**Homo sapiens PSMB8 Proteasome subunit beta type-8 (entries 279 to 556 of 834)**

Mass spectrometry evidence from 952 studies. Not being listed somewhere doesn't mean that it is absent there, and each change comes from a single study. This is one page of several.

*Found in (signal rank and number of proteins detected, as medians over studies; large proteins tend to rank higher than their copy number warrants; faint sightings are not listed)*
T24 cells  #1600 of 6400 (2 studies, 1400 to 1800)
Calu-3 cells (Homo sapiens with Severe acute respiratory syndrome coronavirus 2)  #1700 of 7400 (4 studies, 1100 to 2200)
adrenal gland  #1600 of 6300 (3 studies, 970 to 2000)
bile duct  #1400 of 4600 (1 study)
H441 cells  #1700 of 7600 (3 studies, 1200 to 1900)
kidney endothelial cells  #1800 of 8500 (1 study)
distal colon  #800 of 1600 (1 study)
DKFZ-BT40 cells  #1500 of 5600 (1 study)
NCI-H1975 cells  #1100 of 3000 (1 study)
NUGC cells  #960 of 2200 (1 study)
esophagus  #1600 of 5800 (3 studies, 920 to 2000)
T-ALL cells  #1400 of 4800 (2 studies, 790 to 2000)
SW48 cells  #1200 of 3400 (1 study)
choroid plexus organoids  #1600 of 6300 (1 study)
anus  #1000 of 2600 (1 study)
IGROV1 cells  #1500 of 5200 (1 study)
appendix  #920 of 2000 (1 study)
SKOV3-IP1 cells  #1600 of 6300 (1 study)
astrocytes (Homo sapiens with Severe acute respiratory syndrome coronavirus 2)  #1600 of 5600 (1 study)
astrocytes (Homo sapiens with Human immunodeficiency virus 1 with Severe acute respiratory syndrome coronavirus 2)  #1600 of 5600 (1 study)
ACHN cells  #1200 of 3400 (1 study)
honeycomb cyst airway  #1200 of 3500 (1 study)
NALM-6 cells  #1900 of 8100 (1 study)
skin organoid epidermis  #1800 of 7100 (1 study)
skin tumor  #1700 of 6500 (1 study)
proximal colon  #820 of 1600 (1 study)
MM.1S cells  #1600 of 5600 (8 studies, middle half 970 to 2300)
H1944 cells  #1100 of 2700 (1 study)
lung endothelial cells  #1900 of 8500 (1 study)
A2780 cells  #1500 of 4900 (1 study)
pancreatic stroma  #950 of 2000 (1 study)
terminal ileum  #830 of 1500 (1 study)
SK-N-SH cells (Homo sapiens with Severe acute respiratory syndrome coronavirus 2)  #1500 of 4600 (1 study)
colon organoids  #1200 of 3300 (3 studies, 510 to 2300)
bronchial epithelial cells (Homo sapiens with Severe acute respiratory syndrome coronavirus 2)  #1600 of 5400 (1 study)
dermal lymphatic endothelial cells  #1500 of 4600 (1 study)
HaCaT cells  #1200 of 3200 (8 studies, middle half 920 to 1600)
LM3 cells  #1600 of 5300 (1 study)
ES-2 cells  #1500 of 4800 (1 study)
cardiac endothelial cells  #2000 of 8400 (1 study)
A-498 cells  #1600 of 5300 (2 studies, 1400 to 1800)
intestinal epithelial cell monolayers  #1600 of 5500 (1 study)
SUP-T1 cells  #1100 of 2700 (2 studies, 750 to 1500)
gastric tumor stroma  #850 of 1500 (1 study)
thyroid  #950 of 1900 (3 studies, 950 to 960)
brain endothelial cells  #2000 of 8500 (1 study)
aortic valve  #1400 of 3800 (1 study)
urinary bladder  #1500 of 4600 (1 study)
sonicate fluid  #950 of 1900 (2 studies, 560 to 1300)
bronchial epithelial cells (Homo sapiens with Severe acute respiratory syndrome-related coronavirus)  #1600 of 5400 (1 study)
Capan-2 cells  #1100 of 2400 (3 studies, 610 to 1300)
alveoli  #830 of 1400 (1 study)
Caki-2 cells  #1300 of 3300 (1 study)
HBEC3-KT cells  #1500 of 4600 (1 study)
MDA-MB-231 cells  #1600 of 4900 (29 studies, middle half 1000 to 1900)
granulosa cells  #1400 of 4000 (4 studies, 1100 to 1800)
MKN cells  #1100 of 2200 (1 study)
PL45 cells  #1100 of 2500 (1 study)
osteoblasts  #1900 of 7100 (1 study)
U251 cells  #1700 of 5400 (3 studies, 1400 to 1700)
triple-negative breast cancer cells  #1100 of 2300 (1 study)
brain  #1600 of 5100 (3 studies, 1600 to 2100)
Hs 766T cells  #1100 of 2400 (2 studies, 930 to 1300)
gingival fibroblasts (Homo sapiens with Human alphaherpesvirus 1)  #1700 of 5200 (1 study)
HFF-1 cells  #1600 of 4700 (4 studies, 1200 to 1800)
BJ-5ta cells  #1800 of 6400 (1 study)
kidney  #1300 of 3200 (7 studies, 450 to 2200)
HMEC-1 cells  #1300 of 3300 (1 study)
skull  #1500 of 4200 (2 studies, 1400 to 1600)
H292 cells  #950 of 1700 (1 study)
epithelium overlying fibroblastic foci  #1200 of 2500 (1 study)
visceral adipose tissue  #1100 of 2300 (3 studies, 570 to 1500)
keratinocytes  #1500 of 4100 (6 studies, 840 to 1700)
U-87 MG cells  #2000 of 7400 (3 studies, 1900 to 3500)
gastric cancer cell lines  #2000 of 7500 (1 study)
NCI-H2030 cells  #1800 of 5600 (2 studies, 1700 to 1800)
NCI-H660 cells  #2300 of 9500 (1 study)
skin fibroblasts  #1600 of 4500 (6 studies, 1100 to 3200)
NIH:OVCAR-3 cells  #1700 of 4900 (1 study)
hepatocyte spheroids  #1300 of 3200 (3 studies, 1100 to 1700)
iPSC-derived macrophages  #1600 of 4500 (4 studies, 1000 to 2600)
cultured adipocytes  #1800 of 6000 (1 study)
aortic endothelial cells  #1900 of 6100 (2 studies, 1600 to 2100)
dermal fibroblasts  #1700 of 5300 (10 studies, middle half 1600 to 2000)
podocytes  #1200 of 2700 (2 studies, 1200 to 1300)
KMS-34 cells  #1600 of 4700 (1 study)
EBC-1 cells  #2000 of 7100 (1 study)
cultured cancer cells  #2200 of 8300 (1 study)
urine  #1200 of 2300 (1 study)
ascending colon  #1200 of 2300 (1 study)
A431/CCKBR cells  #1400 of 3500 (1 study)
cardiac fibroblasts  #1500 of 3900 (1 study)
kidney tubules  #1700 of 5000 (1 study)
endothelial cells  #1600 of 4300 (1 study)
LGG275 astrocytoma cells  #1800 of 5300 (1 study)
blood outgrowth endothelial cells  #2200 of 8300 (1 study)
transplanted colon organoids  #1700 of 4700 (1 study)
small airway  #1300 of 2600 (1 study)
bronchial epithelial cells  #1800 of 5500 (1 study)
giant cell tumor of bone cells  #2100 of 7000 (1 study)
CHME3 cells  #1500 of 3800 (1 study)
OV81.2 cells  #2100 of 7200 (1 study)
synovial fibroblasts  #1600 of 4100 (2 studies, 1100 to 2100)
HSMM-C3 cells  #1600 of 4100 (1 study)
RPE1 cells  #1500 of 3800 (4 studies, 1400 to 2000)
lung airway cells  #960 of 1500 (1 study)
diffuse intrinsic pontine glioma cells  #1400 of 3300 (1 study)
AsPC-1 cells  #1600 of 4000 (3 studies, 1200 to 1900)
H1975 cells  #1400 of 3000 (1 study)
N/TERT keratinocytes  #1700 of 4700 (1 study)
HepaRG cells  #1200 of 2400 (1 study)
DLD-1 cells  #1800 of 5200 (6 studies, 1600 to 2600)
mesenchymal stem cells  #2100 of 6800 (3 studies, 1900 to 2300)
SUIT-2 cells  #1200 of 2300 (2 studies)
THP-1 macrophages (Homo sapiens with Vaccinia virus)  #2100 of 7200 (1 study)
SCaBER cells  #1800 of 5400 (1 study)
OVSAHO cells  #1800 of 5000 (1 study)
BT-549 cells  #2100 of 7000 (3 studies, 1900 to 4500)
HT-1080 cells  #1800 of 5000 (5 studies, 1200 to 4600)
glomerulus  #1100 of 1900 (3 studies, 980 to 1200)
liver sinusoidal endothelial cells  #2100 of 6800 (1 study)
pancreas  #1500 of 3600 (6 studies, 1200 to 2300)
U2OS cells  #2000 of 5900 (16 studies, middle half 1600 to 2700)
internal thoracic artery endothelial cells  #1400 of 3000 (1 study)
OCI-Ly1 cells  #2300 of 7900 (1 study)
luminal progenitor cells  #2000 of 5800 (1 study)
pancreatic ductal adenocarcinoma cells  #980 of 1400 (1 study)
KM12SM cells  #2100 of 6700 (1 study)
MCF10A cells  #2000 of 6300 (7 studies, 1200 to 3400)
femoral artery  #1600 of 3600 (1 study)
fibroblastic foci  #1200 of 2000 (2 studies, 650 to 1700)
glioblastoma cells  #2100 of 6400 (5 studies, 980 to 2300)
KM12L4a cells  #2000 of 5600 (1 study)
TT cells  #2400 of 8100 (1 study)
SEM cells  #2400 of 8100 (1 study)
glioma stem cells  #2400 of 8500 (2 studies, 2200 to 2700)
seminal vesicle  #1100 of 1800 (1 study)
midbrain organoids  #2100 of 6300 (1 study)
skeletal muscle fibers  #1100 of 1700 (2 studies, 940 to 1200)
articular chondrocytes  #2200 of 7200 (1 study)
kidney cortex  #1800 of 4600 (2 studies, 1600 to 2000)
kidney tubular epithelial cells  #2500 of 9200 (1 study)
DU145 cells  #2100 of 6200 (2 studies, 2000 to 2200)
BT12 cells  #1300 of 2400 (1 study)
SW480 cells  #2400 of 8200 (4 studies, 2000 to 3800)
brain microvascular endothelial cells  #1900 of 4900 (5 studies, 1500 to 3500)
OVCAR-3 cells  #2500 of 8700 (2 studies, 2400 to 2600)
A549 cells (Homo sapiens with Severe acute respiratory syndrome coronavirus 2)  #2100 of 6000 (2 studies)
cartilage chondrocytes  #1500 of 3100 (1 study)
LPS141 cells  #2200 of 6600 (1 study)
low-grade serous ovarian carcinoma cell lines  #2000 of 5500 (1 study)
HUVEC  #2200 of 6500 (5 studies, 1800 to 2900)
A549 cells (Homo sapiens with Influenza A virus)  #2300 of 7100 (4 studies, 1200 to 5100)
lentoid bodies  #2500 of 8700 (1 study)
oral squamous cell carcinoma tissue  #1100 of 1700 (1 study)
WI-38 cells  #1400 of 2500 (1 study)
urothelial cells  #2400 of 7500 (1 study)
DAOY cells  #2100 of 5900 (2 studies, 1400 to 2800)
coronary artery endothelial cells  #1900 of 4800 (2 studies, 1800 to 1900)
urothelial cells (Homo sapiens with BK polyomavirus)  #2400 of 7500 (1 study)
breast  #1800 of 4200 (4 studies, 990 to 2300)
iris  #1400 of 2800 (1 study)
AC16 cells (Homo sapiens with Severe acute respiratory syndrome coronavirus 2)  #1800 of 4400 (1 study)
1321N1 cells  #2900 of 11000 (1 study)
epithelial cells  #1500 of 2900 (1 study)
sperm  #1700 of 3600 (2 studies, 1200 to 2100)
HUVEC-CS cells  #2200 of 5900 (1 study)
LS174T cells  #1900 of 4700 (2 studies, 1300 to 2500)
umbilical vein endothelial cells  #2100 of 5600 (4 studies, 1200 to 2400)
meninges  #1500 of 2800 (2 studies, 1200 to 1800)
HLE-B3 cells  #1900 of 4600 (1 study)
olfactory bulb  #1600 of 3000 (2 studies, 1300 to 1800)
LN-229 cells  #1500 of 2900 (1 study)
HPAC cells  #2200 of 6100 (1 study)
EA.hy926 cells  #2500 of 7900 (2 studies, 2400 to 2700)
RC-K8 cells  #2500 of 7800 (1 study)
placental villi (Homo sapiens with Zika virus)  #1600 of 3200 (1 study)
SNU-C5 cells (Homo sapiens with Escherichia coli)  #2800 of 9100 (1 study)
pleura  #2100 of 5500 (1 study)
MD55A3 cells  #2500 of 7700 (1 study)
HK-2 cells  #2000 of 4600 (2 studies, 1400 to 2600)
hCMEC/D3 cells  #2100 of 5500 (2 studies, 800 to 3500)
SiHa cells (Homo sapiens with Human papillomavirus type 16)  #1800 of 3900 (1 study)
C1R cells  #1400 of 2200 (1 study)
AC16 cells  #2300 of 6500 (2 studies, 1800 to 2900)
Caki-1 cells  #1500 of 2800 (2 studies, 1500 to 1600)
dental plaque (microbial community with Homo sapiens)  #1500 of 2500 (1 study)
C3A cells  #1700 of 3400 (1 study)
cervical squamous cell carcinoma cells  #2400 of 6300 (1 study)
frontal cortex  #2200 of 5500 (2 studies, 1400 to 3000)
KURAMOCHI cells  #2100 of 5100 (1 study)
brainstem  #1900 of 4000 (1 study)
PC-3 cells  #2400 of 6400 (7 studies, 1600 to 2900)
myocardium  #2300 of 6000 (1 study)
WM239A cells  #2500 of 7200 (1 study)
PANC-1 and stellate cell co-culture  #1400 of 2200 (1 study)
ovary  #1800 of 3600 (2 studies, 1200 to 2400)
metastatic tumor  #1400 of 2100 (1 study)
SK-MEL-2 cells  #2400 of 6600 (1 study)
medulla oblongata  #1600 of 2900 (1 study)
iPSC-derived myoblasts  #2300 of 5700 (1 study)
TEX cells  #2500 of 6800 (1 study)
HT-29 cells  #2900 of 9400 (2 studies, 2600 to 3200)
pancreatic neuroendocrine neoplasm  #2500 of 7000 (1 study)
Panc-1 cells  #2200 of 5300 (5 studies, 1300 to 3300)
urothelial tumor cells  #1900 of 3700 (1 study)
placenta  #1500 of 2500 (1 study)
skin mast cells  #1600 of 2900 (1 study)
Patu-T cells  #1600 of 2800 (1 study)
fibroblasts  #2500 of 6800 (5 studies, 1900 to 4400)
occipital artery  #2000 of 4200 (1 study)
temporal artery  #2000 of 4200 (1 study)
urothelial tumoroids  #1900 of 3800 (1 study)
Caco-2 cells  #2200 of 5200 (3 studies, 1500 to 3100)
bone marrow stromal stem cells  #1900 of 3700 (1 study)
KM12C cells  #2500 of 6800 (1 study)
prostate tumor orthograft (Homo sapiens with Mus musculus)  #1700 of 3100 (1 study)
bladder cancer cell lines  #2200 of 4900 (1 study)
MRC-5 cells  #2400 of 5900 (1 study)
exocrine pancreas  #2400 of 5800 (2 studies, 1900 to 2800)
high-grade glioma  #1800 of 3500 (2 studies, 1600 to 2100)
bone marrow mesenchymal progenitor cells  #1800 of 3500 (1 study)
myotubes  #2200 of 4800 (1 study)
placental villi  #1800 of 3200 (1 study)
carotid atherosclerotic plaque  #2100 of 4400 (1 study)
RCC4 cells  #2500 of 6300 (1 study)
osteosarcoma cells  #2700 of 7100 (1 study)
WPMY-1 cells  #1800 of 3100 (1 study)
C-28/I2 cells  #2000 of 3800 (1 study)
RMG-1 cells  #1600 of 2500 (1 study)
MRC-5 cells (Homo sapiens with Simian adenovirus Y25 with Severe acute respiratory syndrome coronavirus 2)  #2500 of 5900 (1 study)
cancer cell lines  #2600 of 6600 (1 study)
adipose tissue mast cells  #1800 of 3000 (1 study)
glioblastoma tumor  #1800 of 3100 (1 study)
K562 cells  #2900 of 7700 (4 studies, 2200 to 4700)
medulloblastoma tumor  #3000 of 8300 (1 study)
MelJuSo cells  #2300 of 5000 (2 studies, 2100 to 2500)
glioblastoma stem cells  #1900 of 3400 (1 study)
placenta barrier model  #2800 of 7000 (1 study)
ARPE-19 cells  #2700 of 6600 (2 studies, 1600 to 3700)
HFF-1 cells (Homo sapiens with Monkeypox virus)  #1800 of 3000 (1 study)
meibomian gland carcinoma cells  #2000 of 3800 (1 study)
olfactory neuroepithelial cells  #1800 of 2900 (1 study)
SNU-C5 cells  #3000 of 8000 (1 study)
iPSC-derived astrocytes  #2800 of 6900 (3 studies, 1500 to 4400)
HMC3 cells  #3100 of 8200 (1 study)
iPSC-derived astrocytes (Homo sapiens with JC polyomavirus)  #3000 of 7600 (1 study)
muscle-tendon tissue  #1900 of 3000 (1 study)
ERα-CALUX cells  #2300 of 4700 (1 study)
foreskin fibroblasts  #2100 of 3700 (2 studies, 1500 to 2700)
kidney tubulointerstitium  #2800 of 6800 (1 study)
anterior lens capsule  #2500 of 5500 (1 study)
mammary epithelial and breast cancer cell lines  #2200 of 4300 (1 study)
hTERT RPE-1 cells  #2900 of 7100 (3 studies, 1800 to 4200)
pancreatic islets  #2300 of 4700 (3 studies, 1600 to 2400)
KM12 cells  #2600 of 5500 (2 studies, 2100 to 3100)
A549 cells (Homo sapiens with Influenza B virus)  #2500 of 5300 (1 study)
bone marrow mesenchymal stem cells  #2600 of 5500 (2 studies, 1800 to 3400)
A375 cells  #2700 of 6000 (12 studies, middle half 2100 to 3200)
A549 cells  #2900 of 6900 (17 studies, middle half 2300 to 4000)
paraganglioma  #2100 of 3500 (1 study)
HCT-15 cells  #2600 of 5400 (1 study)
hematopoietic stem cells  #2100 of 3500 (1 study)
22Rv1 cells  #2700 of 5900 (2 studies, 2700 to 2800)
A1847 cells  #2400 of 4400 (1 study)
bone marrow mesenchymal stromal cells  #2500 of 4800 (2 studies, 1800 to 3200)
brown adipocytes  #2000 of 3100 (1 study)
skeletal muscle myotubes  #2100 of 3400 (2 studies, 2000 to 2300)
RERF-LC-KJ cells  #2100 of 3300 (1 study)
HCCLM3 cells  #2800 of 5800 (1 study)
left ventricle myocardium  #2000 of 2800 (1 study)
H1792 cells  #2000 of 2900 (1 study)
NB1 cells  #3400 of 8300 (2 studies, 2600 to 4200)
SK-N-BE(2) cells  #3200 of 7600 (1 study)
HepG2 cells  #3100 of 7000 (16 studies, middle half 2600 to 3500)
T47D cells  #2600 of 4800 (5 studies, 2000 to 3100)
GSC456 glioblastoma stem cells  #3200 of 7000 (1 study)
A375R cells  #2800 of 5600 (1 study)